Proteins co-purifying with a telomere repeat-binding TALE in bloodstream-form Trypanosoma brucei

A synthetic TALE DNA-binding protein designed to recognise the TTAGGG telomeric repeat was fused to YFP and a nuclear localisation signal. It was expressed in bloodstream-form Trypanosoma brucei Lister 427 cells. Anti-GFP pull-downs from soluble lysates were compared with pull-downs from cells expressing no YFP-tagged protein. In trypanosomes, telomeres flank the expression sites of the variant surface glycoprotein genes, and telomeric repeats are rich in the modified base J.

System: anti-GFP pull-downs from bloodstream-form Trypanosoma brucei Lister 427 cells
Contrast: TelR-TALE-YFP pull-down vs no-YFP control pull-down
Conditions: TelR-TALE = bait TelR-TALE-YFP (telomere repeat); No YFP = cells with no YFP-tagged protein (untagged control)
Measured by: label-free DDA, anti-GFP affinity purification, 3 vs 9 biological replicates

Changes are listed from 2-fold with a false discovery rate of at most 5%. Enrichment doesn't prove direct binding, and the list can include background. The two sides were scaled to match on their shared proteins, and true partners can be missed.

Of 638 proteins tested, 4 were enriched.

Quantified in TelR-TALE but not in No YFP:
DNA polymerase theta, putative (Tb11.02.3250): 3/3 replicates; DUF2779 domain-containing protein (Tb11.02.4660): 3/3 replicates; Thymine dioxygenase JBP1 (JBP1): 3/3 replicates; Nucleoporin (Tb11.02.0270): 3/3 replicates.

A putative DNA polymerase theta, a nucleoporin and a DUF2779-domain protein are also found only with the bait, and histones are strongly raised. The untagged control does not remove proteins that any chromatin-bound TALE might carry down.